== Paracoccidioides brasiliensis 40S ribosomal protein S14 (PADG_00335) ==

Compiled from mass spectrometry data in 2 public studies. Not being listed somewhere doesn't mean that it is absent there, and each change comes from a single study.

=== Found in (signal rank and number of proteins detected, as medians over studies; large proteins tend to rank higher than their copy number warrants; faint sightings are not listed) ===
- yeast cells	no. 300 of 1200 (1 study)
- cultured cells	no. 420 of 1800 (1 study)

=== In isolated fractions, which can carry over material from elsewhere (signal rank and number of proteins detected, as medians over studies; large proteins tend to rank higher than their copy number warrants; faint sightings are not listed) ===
- cultured cells, extracellular vesicles	no. 170 of 660 (1 study)